## Arabidopsis thaliana NPY3 (Phototropic-responsive NPH3 family protein NPY3) [Q9FN09]

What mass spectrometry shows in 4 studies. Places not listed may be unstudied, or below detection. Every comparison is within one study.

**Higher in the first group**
  seeds of Arabidopsis thaliana accession Col-0; imbibed (48 h) vs after-ripened seeds, monosomal fraction: quantified only in Col IM mono (n=3)

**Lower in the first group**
  Arabidopsis thaliana plants; nitrogen starvation vs control with nitrogen, in atg5 knockout: 2.6-fold (n=4)

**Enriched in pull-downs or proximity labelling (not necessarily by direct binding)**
  anti-GFP pull-downs from leaves of adult Arabidopsis thaliana plants inoculated with Pseudomonas syringae pv. tomato DC3000 hrcC-; YFP-RH3 pull-down vs untransformed control, Pst DC3000 hrcC- inoculated: quantified only in RH3 hrcC- (n=3)
  miniTurbo proximity-labelling pull-downs from Arabidopsis thaliana seedlings; NRL5-miniTurbo pull-down vs promoter-only YFP-miniTurbo, both on control plates: quantified only in NRL5 control (n=6)
  miniTurbo proximity-labelling pull-downs from Arabidopsis thaliana seedlings; NRL5-miniTurbo pull-down vs promoter-only YFP-miniTurbo, both under low water potential: quantified only in NRL5 low water potential (n=4)
  miniTurbo proximity-labelling pull-downs from Arabidopsis thaliana seedlings; NRL5 P335L-miniTurbo pull-down vs promoter-only YFP-miniTurbo, both on control plates: quantified only in P335L control (n=6)